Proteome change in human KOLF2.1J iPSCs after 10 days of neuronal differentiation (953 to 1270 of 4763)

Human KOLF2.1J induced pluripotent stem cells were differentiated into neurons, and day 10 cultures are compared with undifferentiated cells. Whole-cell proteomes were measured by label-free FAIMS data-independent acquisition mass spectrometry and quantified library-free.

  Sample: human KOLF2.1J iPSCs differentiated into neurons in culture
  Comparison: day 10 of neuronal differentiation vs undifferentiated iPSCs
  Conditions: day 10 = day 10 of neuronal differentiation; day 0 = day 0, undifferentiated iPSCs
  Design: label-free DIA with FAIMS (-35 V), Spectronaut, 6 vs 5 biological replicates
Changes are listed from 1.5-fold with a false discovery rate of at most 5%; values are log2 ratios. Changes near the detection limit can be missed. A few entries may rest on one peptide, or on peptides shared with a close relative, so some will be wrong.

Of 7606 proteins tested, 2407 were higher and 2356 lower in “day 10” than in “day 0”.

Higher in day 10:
  NUDT14 Uridine diphosphate glucose pyrophosphatase NUDT14 — +3.2, 6/6 agree, q=3e-06
  PPP3CC Serine/threonine-protein phosphatase 2B catalytic subunit gamma isoform — +3.2, 6/6 agree, q=8e-08
  CNTNAP1 Contactin-associated protein 1 — +3.2, 6/6 agree, q=5e-11
  CPEB4 Cytoplasmic polyadenylation element-binding protein 4 — +3.1, 6/6 agree, q=1e-08
  ARHGAP33 Rho GTPase-activating protein 33 — +3.1, 6/6 agree, q=0.02
  CAMKV CaM kinase-like vesicle-associated protein — +3.1, 6/6 agree, q=3e-09
  SRGAP3 SLIT-ROBO Rho GTPase-activating protein 3 — +3.1, 6/6 agree, q=6e-05
  LNPK Endoplasmic reticulum junction formation protein lunapark — +3.1, 6/6 agree, q=2e-12
  MAPK8IP2 C-Jun-amino-terminal kinase-interacting protein 2 — +3.1, 6/6 agree, q=6e-05
  KIF5C Kinesin heavy chain isoform 5C — +3.1, 6/6 agree, q=4e-13
  NIPSNAP3A Protein NipSnap homolog 3A — +3.1, 6/6 agree, q=6e-06
  SEMA6D Semaphorin-6D — +3.1, 6/6 agree, q=3e-05
  PPP1R9B Neurabin-2 — +3.1, 6/6 agree, q=2e-08
  ISCA2 Iron-sulfur cluster assembly 2 homolog, mitochondrial — +3.1, 4/4 agree, q=7e-05
  ITFG1 T-cell immunomodulatory protein — +3.1, 6/6 agree, q=1e-08
  TUBA1A Tubulin alpha-1A chain — +3.1, 6/6 agree, q=4e-08
  PDPK1 3-phosphoinositide-dependent protein kinase 1 — +3.1, 6/6 agree, q=2e-12
  GDAP1 Ganglioside-induced differentiation-associated protein 1 — +3.1, 6/6 agree, q=4e-11
  CADM2 Cell adhesion molecule 2 — +3.1, 6/6 agree, q=2e-06
  HAGH Hydroxyacylglutathione hydrolase, mitochondrial — +3.1, 6/6 agree, q=6e-09
  INTU Protein inturned — +3.1, 6/6 agree, q=0.002
  CD200 OX-2 membrane glycoprotein — +3.1, 6/6 agree, q=1e-07
  EEF1A2 Elongation factor 1-alpha 2 — +3.1, 6/6 agree, q=2e-09
  CYB5R1 NADH-cytochrome b5 reductase 1 — +3.1, 6/6 agree, q=1e-09
  NNT NAD(P) transhydrogenase, mitochondrial — +3.1, 6/6 agree, q=5e-12
  CORO1A Coronin-1A — +3.1, 6/6 agree, q=2e-07
  PRR3 Proline-rich protein 3 — +3.1, 6/6 agree, q=0.0002
  TP53I11 Tumor protein p53-inducible protein 11 — +3.0, 6/6 agree, q=5e-07
  H2BC1 Histone H2B type 1-A — +3.0, 6/6 agree, q=0.003
  AMN1 Protein AMN1 homolog — +3.0, 6/6 agree, q=0.0001
  ASAP1 Arf-GAP with SH3 domain, ANK repeat and PH domain-containing protein 1 — +3.0, 6/6 agree, q=1e-09
  MSANTD4 Myb/SANT-like DNA-binding domain-containing protein 4 — +3.0, 6/6 agree, q=0.01
  DYNLT3 Dynein light chain Tctex-type 3 — +3.0, 6/6 agree, q=4e-06
  PAFAH1B3 Platelet-activating factor acetylhydrolase IB subunit alpha1 — +3.0, 6/6 agree, q=8e-05
  SERAC1 Protein SERAC1 — +3.0, 6/6 agree, q=2e-07
  AIF1L Allograft inflammatory factor 1-like — +3.0, 6/6 agree, q=4e-06
  MPPED2 Metallophosphoesterase MPPED2 — +3.0, 6/6 agree, q=7e-07
  HCN4 Potassium/sodium hyperpolarization-activated cyclic nucleotide-gated channel 4 — +3.0, 6/6 agree, q=3e-09
  BHMT Betaine--homocysteine S-methyltransferase 1 — +3.0, 3/3 agree, q=0.002
  SHF Src homology 2 domain containing F — +3.0, 6/6 agree, q=7e-10
  GSTM2 Glutathione S-transferase Mu 2 — +3.0, 6/6 agree, q=2e-10
  BASP1 Brain acid soluble protein 1 — +3.0, 6/6 agree, q=2e-06
  AKR1C1 Aldo-keto reductase family 1 member C1 — +3.0, 6/6 agree, q=4e-06
  KDM2B Lysine-specific demethylase 2B — +3.0, 6/6 agree, q=2e-05
  TUBB2A Tubulin beta-2A chain — +3.0, 6/6 agree, q=2e-10
  RTN4RL2 Reticulon-4 receptor-like 2 — +3.0, 6/6 agree, q=7e-08
  GPRIN1 G protein-regulated inducer of neurite outgrowth 1 — +3.0, 6/6 agree, q=2e-10
  NCAN Neurocan core protein — +3.0, 6/6 agree, q=4e-08
  AKR1C2 Aldo-keto reductase family 1 member C2 — +3.0, 6/6 agree, q=4e-06
  ZC2HC1A Zinc finger C2HC domain-containing protein 1A — +3.0, 6/6 agree, q=1e-07
  EPHA4 Ephrin type-A receptor 4 — +3.0, 6/6 agree, q=6e-12
  ARHGEF17 Rho guanine nucleotide exchange factor 17 — +3.0, 6/6 agree, q=4e-07
  PRKACA cAMP-dependent protein kinase catalytic subunit alpha — +3.0, 6/6 agree, q=5e-12
  PLEKHA6 Pleckstrin homology domain containing A6 — +3.0, 6/6 agree, q=7e-11
  AGPAT4 1-acyl-sn-glycerol-3-phosphate acyltransferase delta — +2.9, 6/6 agree, q=2e-09
  CLCN6 H(+)/Cl(-) exchange transporter 6 — +2.9, 6/6 agree, q=2e-09
  CCDC82 Coiled-coil domain-containing protein 82 — +2.9, 5/5 agree, q=0.0002
  OLFM1 Noelin — +2.9, 5/5 agree, q=0.04
  GMIP GEM-interacting protein — +2.9, 6/6 agree, q=2e-10
  GPD1L Glycerol-3-phosphate dehydrogenase 1-like protein — +2.9, 6/6 agree, q=1e-05
  RAB2B Ras-related protein Rab-2B — +2.9, 6/6 agree, q=5e-07
  DMAC2L ATP synthase subunit s, mitochondrial — +2.9, 6/6 agree, q=5e-07
  RAB33A Ras-related protein Rab-33A — +2.9, 6/6 agree, q=2e-09
  ADCY9 Adenylate cyclase type 9 — +2.9, 6/6 agree, q=8e-07
  PTGR3 Prostaglandin reductase 3 — +2.9, 6/6 agree, q=3e-07
  KIAA1549 UPF0606 protein KIAA1549 — +2.9, 6/6 agree, q=1e-10
  SULF2 Extracellular sulfatase Sulf-2 — +2.9, 6/6 agree, q=4e-10
  CRELD1 Protein disulfide isomerase CRELD1 — +2.9, 6/6 agree, q=5e-08
  ACSL1 Long-chain-fatty-acid--CoA ligase 1 — +2.9, 6/6 agree, q=5e-11
  TTN Titin — +2.9, 6/6 agree, q=2e-05
  MAPK8IP3 C-Jun-amino-terminal kinase-interacting protein 3 — +2.9, 6/6 agree, q=2e-05
  TUBB6 Tubulin beta-6 chain — +2.9, 6/6 agree, q=8e-12
  SYN1 Synapsin-1 — +2.9, 6/6 agree, q=2e-11
  GFOD1 Glucose-fructose oxidoreductase domain-containing protein 1 — +2.9, 6/6 agree, q=1e-05
  SUSD2 Sushi domain-containing protein 2 — +2.9, 6/6 agree, q=2e-05
  AKT1 RAC-alpha serine/threonine-protein kinase — +2.9, 6/6 agree, q=3e-09
  LCOR Ligand-dependent corepressor — +2.9, 6/6 agree, q=2e-05
  CPT1C Palmitoyl thioesterase CPT1C — +2.9, 6/6 agree, q=2e-08
  DDHD2 Triacylglycerol hydrolase DDHD2 — +2.9, 6/6 agree, q=1e-09
  SORBS2 Sorbin and SH3 domain-containing protein 2 — +2.9, 6/6 agree, q=1e-07
  SIPA1L2 Signal-induced proliferation-associated 1-like protein 2 — +2.9, 6/6 agree, q=1e-11
  PSD3 PH and SEC7 domain-containing protein 3 — +2.9, 6/6 agree, q=6e-09
  UNKL Unk like zinc finger — +2.8, 5/5 agree, q=0.002
  WASF1 Actin-binding protein WASF1 — +2.8, 6/6 agree, q=6e-11
  PIK3R1 Phosphatidylinositol 3-kinase regulatory subunit alpha — +2.8, 6/6 agree, q=3e-10
  DCHS1 Protocadherin-16 — +2.8, 6/6 agree, q=1e-08
  CES2 Cocaine esterase — +2.8, 3/3 agree, q=0.002
  CENPQ Centromere protein Q — +2.8, 2/2 agree, q=5e-07
  SEC11C Signal peptidase complex catalytic subunit SEC11C — +2.8, 6/6 agree, q=5e-12
  OGFRL1 Opioid growth factor receptor-like protein 1 — +2.8, 6/6 agree, q=3e-06
  SERPINB9 Serpin B9 — +2.8, 6/6 agree, q=3e-12
  ARPC5 Actin-related protein 2/3 complex subunit 5 — +2.8, 5/5 agree, q=7e-06
  RAB22A Ras-related protein Rab-22A — +2.8, 6/6 agree, q=7e-10
  ARSA Arylsulfatase A — +2.8, 6/6 agree, q=4e-10
  GATB Glutamyl-tRNA(Gln) amidotransferase subunit B, mitochondrial — +2.8, 5/5 agree, q=3e-05
  LRRC4B Leucine-rich repeat-containing protein 4B — +2.8, 6/6 agree, q=1e-11
  NOTCH2 Neurogenic locus notch homolog protein 2 — +2.8, 6/6 agree, q=6e-08
  WDR37 WD repeat-containing protein 37 — +2.8, 6/6 agree, q=1e-10
  TNC Tenascin — +2.8, 6/6 agree, q=4e-05
  GSDME Gasdermin-E — +2.8, 6/6 agree, q=1e-08
  LRCH1 Leucine-rich repeat and calponin homology domain-containing protein 1 — +2.8, 6/6 agree, q=4e-08
  MACROD1 ADP-ribose glycohydrolase MACROD1 — +2.8, 6/6 agree, q=2e-08
  GALNT16 Polypeptide N-acetylgalactosaminyltransferase 16 — +2.8, 6/6 agree, q=5e-07
  VAMP2 Vesicle-associated membrane protein 2 — +2.8, 6/6 agree, q=8e-08
  LYSMD1 LysM and putative peptidoglycan-binding domain-containing protein 1 — +2.8, 6/6 agree, q=3e-07
  SERINC1 Serine incorporator 1 — +2.8, 6/6 agree, q=2e-11
  LZTS1 Leucine zipper putative tumor suppressor 1 — +2.8, 6/6 agree, q=5e-12
  GSTM3 Glutathione S-transferase Mu 3 — +2.8, 6/6 agree, q=9e-08
  RTN3 Reticulon-3 — +2.8, 6/6 agree, q=3e-08
  CCDC184 Coiled-coil domain-containing protein 184 — +2.7, 5/5 agree, q=0.01
  BPGM Bisphosphoglycerate mutase — +2.7, 6/6 agree, q=4e-11
  PDLIM3 PDZ and LIM domain protein 3 — +2.7, 6/6 agree, q=2e-07
  SEPTIN6 Septin-6 — +2.7, 6/6 agree, q=6e-12
  GREB1 Protein GREB1 — +2.7, 6/6 agree, q=3e-08
  RTN4 Reticulon-4 — +2.7, 6/6 agree, q=2e-11
  STX2 Syntaxin-2 — +2.7, 6/6 agree, q=4e-10
  TENM4 Teneurin-4 — +2.7, 6/6 agree, q=9e-08
  AGAP1 Arf-GAP with GTPase, ANK repeat and PH domain-containing protein 1 — +2.7, 6/6 agree, q=5e-10
  ARL8A ADP-ribosylation factor-like protein 8A — +2.7, 6/6 agree, q=1e-08
  ABAT 4-aminobutyrate aminotransferase, mitochondrial — +2.7, 6/6 agree, q=4e-11
  PLCB1 1-phosphatidylinositol 4,5-bisphosphate phosphodiesterase beta-1 — +2.7, 6/6 agree, q=0.0002
  GNAO1 Guanine nucleotide-binding protein G(o) subunit alpha — +2.7, 6/6 agree, q=5e-12
  GAB2 GRB2-associated-binding protein 2 — +2.7, 6/6 agree, q=2e-05
  SENP7 Sentrin-specific protease 7 — +2.7, 6/6 agree, q=3e-05
  CEND1 Cell cycle exit and neuronal differentiation protein 1 — +2.7, 6/6 agree, q=0.0004
  RYR1 Ryanodine receptor 1 — +2.7, 6/6 agree, q=1e-07
  HSD17B8 (3R)-3-hydroxyacyl-CoA dehydrogenase — +2.7, 6/6 agree, q=1e-06
  ATP1B1 Sodium/potassium-transporting ATPase subunit beta-1 — +2.7, 6/6 agree, q=1e-11
  ATP2B1 Plasma membrane calcium-transporting ATPase 1 — +2.7, 6/6 agree, q=1e-12
  GEM/RRAD/REM2 GTP-binding protein GEM — +2.7, 6/6 agree, q=6e-07
  KLC2 Kinesin light chain 2 — +2.7, 6/6 agree, q=2e-11
  INPP5F Phosphatidylinositide phosphatase SAC2 — +2.7, 6/6 agree, q=9e-11
  BLMH Bleomycin hydrolase — +2.7, 6/6 agree, q=5e-07
  BBOX1 Gamma-butyrobetaine dioxygenase — +2.7, 6/6 agree, q=6e-07
  TMX4 Thioredoxin-related transmembrane protein 4 — +2.7, 6/6 agree, q=3e-08
  F2R Proteinase-activated receptor 1 — +2.7, 6/6 agree, q=2e-05
  ALDH1A1 Aldehyde dehydrogenase 1A1 — +2.7, 6/6 agree, q=9e-06
  PTP4A1 Protein tyrosine phosphatase type IVA 1 — +2.7, 5/5 agree, q=0.0002
  AK1 Adenylate kinase isoenzyme 1 — +2.7, 6/6 agree, q=3e-10
  TRIO Triple functional domain protein — +2.7, 6/6 agree, q=5e-11
  GPM6B Glycoprotein M6B — +2.7, 6/6 agree, q=7e-09
  TMEM65 Transmembrane protein 65 — +2.7, 6/6 agree, q=8e-09
  PACS2 Phosphofurin acidic cluster sorting protein 2 — +2.7, 6/6 agree, q=2e-08
  PELI2 E3 ubiquitin-protein ligase pellino homolog 2 — +2.7, 6/6 agree, q=4e-07
  ARHGAP21 Rho GTPase-activating protein 21 — +2.7, 6/6 agree, q=8e-10
  TSPAN13 Tetraspanin-13 — +2.7, 6/6 agree, q=4e-06
  TMEM132A Transmembrane protein 132A — +2.7, 6/6 agree, q=1e-10
  NEO1 Neogenin — +2.7, 6/6 agree, q=5e-11
  ARHGAP22 Rho GTPase-activating protein 22 — +2.7, 6/6 agree, q=1e-06
  SNX18 Sorting nexin-18 — +2.7, 6/6 agree, q=4e-12
  NUDT3 Diphosphoinositol polyphosphate phosphohydrolase 1 — +2.7, 6/6 agree, q=5e-12
  SIPA1 Signal-induced proliferation-associated protein 1 — +2.7, 6/6 agree, q=0.0002
  FHL1 Four and a half LIM domains protein 1 — +2.7, 6/6 agree, q=9e-12
  DCTN5 Dynactin subunit 5 — +2.7, 6/6 agree, q=2e-10
  SEMA4G Semaphorin-4G — +2.7, 6/6 agree, q=2e-06
  ATP6V0A1 V-type proton ATPase 116 kDa subunit a 1 — +2.7, 6/6 agree, q=1e-11
  COTL1 Coactosin-like protein — +2.7, 6/6 agree, q=2e-05
  NECAP1 Adaptin ear-binding coat-associated protein 1 — +2.6, 6/6 agree, q=7e-12
  CFL2 Cofilin-2 — +2.6, 6/6 agree, q=9e-11

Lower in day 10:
  FOXN3 Forkhead box protein N3 — -2.5, 3/3 agree, q=9e-05
  BCCIP BRCA2 and CDKN1A-interacting protein — -2.5, 6/6 agree, q=3e-07
  CDC123 Translation initiation factor eIF2 assembly protein — -2.5, 6/6 agree, q=5e-12
  NACC1 Nucleus accumbens-associated protein 1 — -2.5, 6/6 agree, q=6e-11
  TCF3 — -2.5, 6/6 agree, q=3e-10
  PABPN1 Polyadenylate-binding protein 2 — -2.5, 6/6 agree, q=0.0006
  ABHD4 (Lyso)-N-acylphosphatidylethanolamine lipase — -2.5, 3/3 agree, q=8e-06
  ICE2 Little elongation complex subunit 2 — -2.5, 6/6 agree, q=0.001
  CPAP Centrosomal P4.1-associated protein — -2.5, 2/2 agree, q=0.0002
  SYAP1 Synapse-associated protein 1 — -2.5, 5/5 agree, q=2e-06
  CWC27 Spliceosome-associated protein CWC27 homolog — -2.5, 6/6 agree, q=6e-10
  CNN2 Calponin-2 — -2.5, 6/6 agree, q=1e-11
  CWH43 PGAP2-interacting protein — -2.5, 2/2 agree, q=0.01
  CEBPZ CCAAT/enhancer-binding protein zeta — -2.5, 6/6 agree, q=3e-09
  CENPU Centromere protein U — -2.5, 6/6 agree, q=6e-08
  UCK2 Uridine-cytidine kinase 2 — -2.5, 4/4 agree, q=2e-07
  HLA-A HLA class I histocompatibility antigen, A alpha chain — -2.5, 6/6 agree, q=3e-09
  RPP25 Ribonuclease P protein subunit p25 — -2.5, 3/3 agree, q=0.002
  FSTL1 Follistatin-related protein 1 — -2.5, 6/6 agree, q=1e-08
  HAUS6 HAUS augmin-like complex subunit 6 — -2.5, 6/6 agree, q=2e-07
  ELP3 Elongator complex protein 3 — -2.5, 6/6 agree, q=7e-11
  RRBP1 Ribosome-binding protein 1 — -2.4, 6/6 agree, q=1e-11
  LMNA Prelamin-A/C — -2.4, 6/6 agree, q=4e-11
  UPP1 Uridine phosphorylase 1 — -2.4, 5/5 agree, q=6e-06
  ANLN Anillin — -2.4, 5/5 agree, q=6e-05
  NHERF2 Na(+)/H(+) exchange regulatory cofactor NHE-RF2 — -2.4, 4/4 agree, q=0.0003
  RAB13 Ras-related protein Rab-13 — -2.4, 6/6 agree, q=3e-08
  MSH6 DNA mismatch repair protein Msh6 — -2.4, 6/6 agree, q=3e-12
  EPB41L2 Band 4.1-like protein 2 — -2.4, 6/6 agree, q=9e-12
  IGFBP2 Insulin-like growth factor-binding protein 2 — -2.4, 5/5 agree, q=3e-07
  LTV1 Protein LTV1 homolog — -2.4, 5/5 agree, q=1e-06
  P3H1 Prolyl 3-hydroxylase 1 — -2.4, 6/6 agree, q=1e-09
  CSRP2 Cysteine and glycine-rich protein 2 — -2.4, 6/6 agree, q=3e-09
  SNAPC4 snRNA-activating protein complex subunit 4 — -2.4, 2/2 agree, q=0.0003
  PCNA Proliferating cell nuclear antigen — -2.4, 6/6 agree, q=1e-07
  SIX4 Homeobox protein SIX4 — -2.4, 5/5 agree, q=2e-07
  CCNH Cyclin-H — -2.4, 6/6 agree, q=1e-07
  AP1G2 AP-1 complex subunit gamma-like 2 — -2.4, 3/3 agree, q=9e-05
  TRMT1 tRNA (guanine(26)-N(2))-dimethyltransferase — -2.4, 6/6 agree, q=3e-07
  LAMC1 Laminin subunit gamma-1 — -2.4, 6/6 agree, q=2e-11
  PCM1 Pericentriolar material 1 — -2.4, 6/6 agree, q=5e-11
  PXDN Peroxidasin homolog — -2.4, 4/5 agree, q=0.01
  G3BP1 Ras GTPase-activating protein-binding protein 1 — -2.4, 6/6 agree, q=4e-11
  BCOR BCL-6 corepressor — -2.4, 6/6 agree, q=6e-08
  CTDSPL2 CTD small phosphatase-like protein 2 — -2.4, 6/6 agree, q=9e-07
  CAPG Macrophage-capping protein — -2.4, 6/6 agree, q=1e-10
  PLCXD1 PI-PLC X domain-containing protein 1 — -2.4, 4/4 agree, q=0.0001
  ESRP2 Epithelial splicing regulatory protein 2 — -2.4, 6/6 agree, q=7e-08
  CDYL2 Chromodomain Y-like protein 2 — -2.4, 6/6 agree, q=5e-05
  ELP2 Elongator complex protein 2 — -2.4, 6/6 agree, q=5e-09
  MTERF3 Transcription termination factor 3, mitochondrial — -2.4, 5/5 agree, q=2e-05
  TRMT13 tRNA:m(4)X modification enzyme TRM13 homolog — -2.4, 6/6 agree, q=1e-06
  DUSP6 Dual specificity protein phosphatase 6 — -2.4, 4/4 agree, q=8e-07
  NOA1 Nitric oxide-associated protein 1 — -2.4, 6/6 agree, q=4e-10
  SLC1A5 Neutral amino acid transporter B(0) — -2.4, 6/6 agree, q=2e-08
  RPA2 Replication protein A 32 kDa subunit — -2.4, 6/6 agree, q=3e-07
  PLIN3 Perilipin-3 — -2.4, 6/6 agree, q=1e-09
  GGCX Vitamin K-dependent gamma-carboxylase — -2.4, 6/6 agree, q=9e-09
  ZNF593 Zinc finger protein 593 — -2.4, 6/6 agree, q=1e-10
  LYAR Cell growth-regulating nucleolar protein — -2.3, 6/6 agree, q=6e-08
  SEMA6A Semaphorin-6A — -2.3, 6/6 agree, q=7e-10
  ZFHX3 Zinc finger homeobox protein 3 — -2.3, 2/2 agree, q=0.0001
  SNX7 Sorting nexin-7 — -2.3, 2/2 agree, q=0.001
  NOB1 RNA-binding protein NOB1 — -2.3, 6/6 agree, q=1e-07
  MMADHC Cobalamin trafficking protein CblD — -2.3, 6/6 agree, q=6e-06
  ZBTB3 Zinc finger and BTB domain-containing protein 3 — -2.3, 4/4 agree, q=1e-05
  LOXL2 Lysyl oxidase homolog 2 — -2.3, 2/2 agree, q=7e-05
  TRIM5 Tripartite motif-containing protein 5 — -2.3, 2/2 agree, q=0.0003
  HEATR5A HEAT repeat-containing protein 5A — -2.3, 3/3 agree, q=0.0003
  MVB12A Multivesicular body subunit 12A — -2.3, 6/6 agree, q=2e-06
  ZBTB12 Zinc finger and BTB domain-containing protein 12 — -2.3, 2/2 agree, q=0.0006
  UTP14A U3 small nucleolar RNA-associated protein 14 homolog A — -2.3, 6/6 agree, q=1e-10
  THAP4 Peroxynitrite isomerase THAP4 — -2.3, 5/5 agree, q=2e-07
  XRCC3 DNA repair protein XRCC3 — -2.3, 4/4 agree, q=6e-06
  MDN1 Midasin — -2.3, 6/6 agree, q=1e-10
  FRMD8 FERM domain-containing protein 8 — -2.3, 3/3 agree, q=6e-06
  LPP Lipoma-preferred partner — -2.3, 6/6 agree, q=2e-09
  SPOUT1 28S rRNA (uridine-N(3))-methyltransferase — -2.3, 6/6 agree, q=6e-07
  PUS7 Pseudouridylate synthase 7 homolog — -2.3, 6/6 agree, q=3e-08
  FBXO33 F-box only protein 33 — -2.3, 3/3 agree, q=0.0003
  MARCHF7 E3 ubiquitin-protein ligase MARCHF7 — -2.3, 2/2 agree, q=1e-06
  DCAF13 DDB1- and CUL4-associated factor 13 — -2.3, 6/6 agree, q=1e-07
  PUM3 Pumilio homolog 3 — -2.3, 6/6 agree, q=7e-05
  FAR2 Fatty acyl-CoA reductase 2 — -2.3, 3/3 agree, q=7e-05
  RCC2 Protein RCC2 — -2.3, 6/6 agree, q=4e-11
  STX18 Syntaxin-18 — -2.3, 3/3 agree, q=5e-05
  DNTTIP1 Deoxynucleotidyltransferase terminal-interacting protein 1 — -2.3, 2/2 agree, q=0.0005
  AK6 Adenylate kinase isoenzyme 6 — -2.3, 6/6 agree, q=2e-07
  RPL17 Large ribosomal subunit protein uL22 — -2.3, 6/6 agree, q=4e-09
  PARN Poly(A)-specific ribonuclease PARN — -2.3, 6/6 agree, q=2e-10
  ERRFI1 ERBB receptor feedback inhibitor 1 — -2.3, 4/4 agree, q=0.0006
  IPO8 Importin-8 — -2.3, 6/6 agree, q=0.001
  SLX9 Ribosome biogenesis protein SLX9 homolog — -2.3, 6/6 agree, q=7e-06
  WRAP53 Telomerase Cajal body protein 1 — -2.3, 6/6 agree, q=1e-09
  TGS1 Trimethylguanosine synthase — -2.3, 6/6 agree, q=8e-05
  WDR3 WD repeat-containing protein 3 — -2.3, 6/6 agree, q=1e-06
  BCL9L B-cell CLL/lymphoma 9-like protein — -2.3, 3/3 agree, q=0.0002
  PRPS2 Ribose-phosphate pyrophosphokinase 2 — -2.3, 6/6 agree, q=0.0008
  KRI1 Protein KRI1 homolog — -2.3, 6/6 agree, q=3e-08
  SAP30BP SAP30-binding protein — -2.3, 6/6 agree, q=4e-05
  FLT1 Vascular endothelial growth factor receptor 1 — -2.3, 6/6 agree, q=4e-07
  PTBP1 Polypyrimidine tract-binding protein 1 — -2.3, 6/6 agree, q=3e-10
  RNASEH2C Ribonuclease H2 subunit C — -2.3, 4/4 agree, q=3e-05
  NOLC1 Nucleolar and coiled-body phosphoprotein 1 — -2.3, 6/6 agree, q=3e-07
  MORF4L2 Mortality factor 4-like protein 2 — -2.2, 3/3 agree, q=7e-06
  BEND3 BEN domain-containing protein 3 — -2.2, 6/6 agree, q=5e-09
  CFAP298 Cilia- and flagella-associated protein 298 — -2.2, 6/6 agree, q=2e-06
  CA2 Carbonic anhydrase 2 — -2.2, 6/6 agree, q=4e-06
  TTC27 Tetratricopeptide repeat protein 27 — -2.2, 5/5 agree, q=5e-08
  ATP6V0A2 V-type proton ATPase 116 kDa subunit a 2 — -2.2, 6/6 agree, q=6e-06
  NME4 Nucleoside diphosphate kinase, mitochondrial — -2.2, 6/6 agree, q=1e-09
  NOC4L Nucleolar complex protein 4 homolog — -2.2, 6/6 agree, q=1e-09
  TDP2 Tyrosyl-DNA phosphodiesterase 2 — -2.2, 6/6 agree, q=7e-07
  KIN DNA/RNA-binding protein KIN17 — -2.2, 6/6 agree, q=3e-08
  MGAT1 Alpha-1,3-mannosyl-glycoprotein 2-beta-N-acetylglucosaminyltransferase — -2.2, 6/6 agree, q=3e-07
  OFD1 Centriole and centriolar satellite protein OFD1 — -2.2, 2/2 agree, q=2e-05
  MAN2A1 Alpha-mannosidase 2 — -2.2, 6/6 agree, q=5e-08
  MRPL55 Large ribosomal subunit protein mL55 — -2.2, 6/6 agree, q=9e-05
  DDX47 Probable ATP-dependent RNA helicase DDX47 — -2.2, 6/6 agree, q=2e-08
  TTF1 Transcription termination factor 1 — -2.2, 6/6 agree, q=1e-08
  PLD2 Phospholipase D2 — -2.2, 6/6 agree, q=1e-06
  DDX50 ATP-dependent RNA helicase DDX50 — -2.2, 6/6 agree, q=2e-09
  SCD Stearoyl-CoA desaturase — -2.2, 6/6 agree, q=4e-10
  PCDH1 Protocadherin-1 — -2.2, 6/6 agree, q=1e-10
  DHX37 Probable ATP-dependent RNA helicase DHX37 — -2.2, 6/6 agree, q=3e-10
  FANCI Fanconi anemia group I protein — -2.2, 4/4 agree, q=0.0001
  STAT1 Signal transducer and activator of transcription 1-alpha/beta — -2.2, 6/6 agree, q=3e-10
  ATAD2 ATPase family AAA domain-containing protein 2 — -2.2, 4/4 agree, q=0.04
  LAGE3 EKC/KEOPS complex subunit LAGE3 — -2.2, 2/2 agree, q=0.04
  GNPNAT1 Glucosamine 6-phosphate N-acetyltransferase — -2.2, 6/6 agree, q=2e-10
  GPC3 Glypican-3 — -2.2, 2/2 agree, q=0.0005
  GPC4 Glypican-4 — -2.2, 6/6 agree, q=1e-08
  TUBA1C — -2.2, 6/6 agree, q=6e-07
  ZNF281 Zinc finger protein 281 — -2.2, 6/6 agree, q=7e-08
  RRM2B Ribonucleoside-diphosphate reductase subunit M2 B — -2.2, 6/6 agree, q=5e-06
  SALL1 Sal-like protein 1 — -2.2, 6/6 agree, q=3e-08
  CCDC137 Coiled-coil domain-containing protein 137 — -2.2, 6/6 agree, q=1e-06
  INPPL1 Phosphatidylinositol 3,4,5-trisphosphate 5-phosphatase 2 — -2.2, 6/6 agree, q=2e-06
  UNC45A Protein unc-45 homolog A — -2.2, 6/6 agree, q=0.001
  MFSD14B Hippocampus abundant transcript-like protein 1 — -2.2, 2/2 agree, q=0.0002
  SAV1 Protein salvador homolog 1 — -2.2, 5/5 agree, q=6e-06
  DPH2 2-(3-amino-3-carboxypropyl)histidine synthase subunit 2 — -2.2, 6/6 agree, q=1e-08
  LAMTOR5 Ragulator complex protein LAMTOR5 — -2.2, 3/3 agree, q=0.005
  ATG14 Beclin 1-associated autophagy-related key regulator — -2.2, 4/4 agree, q=4e-05
  RNF4 E3 ubiquitin-protein ligase RNF4 — -2.2, 3/3 agree, q=5e-05
  GTF2E2 Transcription initiation factor IIE subunit beta — -2.1, 6/6 agree, q=1e-06
  RRM1 Ribonucleoside-diphosphate reductase large subunit — -2.1, 6/6 agree, q=3e-09
  IMP3 U3 small nucleolar ribonucleoprotein protein IMP3 — -2.1, 6/6 agree, q=3e-08
  RRP15 RRP15-like protein — -2.1, 6/6 agree, q=8e-07
  BYSL Bystin — -2.1, 6/6 agree, q=1e-09
  NFATC2IP NFATC2-interacting protein — -2.1, 6/6 agree, q=2e-06
  TPRN Taperin — -2.1, 5/5 agree, q=1e-05
  PALD1 Paladin — -2.1, 6/6 agree, q=5e-09
  CLUH Clustered mitochondria protein homolog — -2.1, 6/6 agree, q=9e-11
  SUFU Suppressor of fused homolog — -2.1, 6/6 agree, q=2e-06
  CHDH Choline dehydrogenase, mitochondrial — -2.1, 3/3 agree, q=2e-06
  PWP2 Periodic tryptophan protein 2 homolog — -2.1, 6/6 agree, q=3e-10
  RECQL5 ATP-dependent DNA helicase Q5 — -2.1, 5/5 agree, q=3e-07
  RNF168 E3 ubiquitin-protein ligase RNF168 — -2.1, 2/2 agree, q=0.0001